**NAPRT, nicotinate phosphoribosyltransferase isoform X1 in Sus scrofa [XP_020946124.1]**

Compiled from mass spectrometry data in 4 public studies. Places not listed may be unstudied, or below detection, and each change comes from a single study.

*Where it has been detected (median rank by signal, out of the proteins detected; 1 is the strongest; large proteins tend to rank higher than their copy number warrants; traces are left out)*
- pancreas — no. 320 of 6900 (1 study)
- lung lower lobe — no. 640 of 3200 (1 study)
- lung upper lobe — no. 730 of 2900 (1 study)
- lung — no. 710 of 2400 (1 study)
- pancreatic ductal organoids — no. 1400 of 8300 (1 study)
- airway leukocytes — no. 1000 of 2400 (1 study)